Uncharacterized protein (LDBPK_363000) in Leishmania donovani

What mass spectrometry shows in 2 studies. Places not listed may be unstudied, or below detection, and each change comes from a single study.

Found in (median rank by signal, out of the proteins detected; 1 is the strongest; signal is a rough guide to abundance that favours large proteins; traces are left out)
* cultured cells: rank 3500 of 5800 (2 studies, 3400 to 3500)

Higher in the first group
* Leishmania donovani ornithine decarboxylase deletion (del-odc) promastigotes | 24 h putrescine starvation vs putrescine-supplemented 0 h | 1.5-fold (n=3)
* Leishmania donovani ornithine decarboxylase deletion (del-odc) promastigotes | 48 h putrescine starvation vs putrescine-supplemented 0 h | 1.6-fold (n=3)